**Drosophila melanogaster Nost (Nostrin, isoform H) [X2JAX8]**

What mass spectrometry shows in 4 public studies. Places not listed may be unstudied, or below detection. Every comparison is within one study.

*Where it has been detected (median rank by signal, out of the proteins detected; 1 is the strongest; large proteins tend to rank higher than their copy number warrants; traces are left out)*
testis: rank 2700 of 5700 (1 study)

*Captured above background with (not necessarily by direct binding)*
GFP-Aub pull-down vs GFP alone, in anti-GFP pull-downs from 0-2 h Drosophila melanogaster embryos expressing cytoplasmic GFP: 6.4× (n=4)
meta-loop anchor L34_A39 DNA vs control DNA pull-down, in DNA pull-downs of in vitro assembled chromatin from Drosophila melanogaster embryo extract incubated with adult head nuclear extract: 2.1× (n=3)
MIM-Emerald pull-down vs yw control pull-down, in anti-GFP pull-downs from salivary glands of third instar Drosophila melanogaster larvae: 4.7× (n=4)